== gcvH Glycine cleavage system H protein in Bacillus subtilis ==

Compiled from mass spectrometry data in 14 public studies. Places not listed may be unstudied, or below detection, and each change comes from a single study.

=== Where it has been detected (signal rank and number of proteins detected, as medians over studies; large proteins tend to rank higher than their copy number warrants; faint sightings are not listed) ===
* spores and germinating cells  rank 250 of 1500 (1 study)
* pellicle biofilm  rank 330 of 2500 (1 study)
* cultured cells  rank 330 of 1600 (8 studies, middle half 190 to 600)
* spores  rank 460 of 1500 (2 studies, 310 to 610)

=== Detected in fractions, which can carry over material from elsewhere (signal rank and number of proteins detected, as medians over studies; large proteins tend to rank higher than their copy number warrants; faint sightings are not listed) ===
* cultured cells, culture medium  rank 92 of 1300 (1 study)
* cultured cells, cytosol  rank 240 of 1100 (1 study)

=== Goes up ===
* 3% ethanol (60 min) vs untreated — Bacillus subtilis PY79 wild-type cells — 2.5x (n=3)
* 3% ethanol (60 min) vs untreated, in rsbRA/rsbS stop-codon strain — Bacillus subtilis PY79 cells with stop codons in rsbRA and rsbS and deletion of other stressosome components — 2x (n=3)
* 60 min at 54 °C vs before heat shock, ymcA deletion — Bacillus subtilis cultures grown in LB medium at 37 °C — 2.8x (n=3)
* 20 h vs 8 h of biofilm growth — pellicle biofilm of Bacillus subtilis NCIB 3610 — 1.8x (n=3)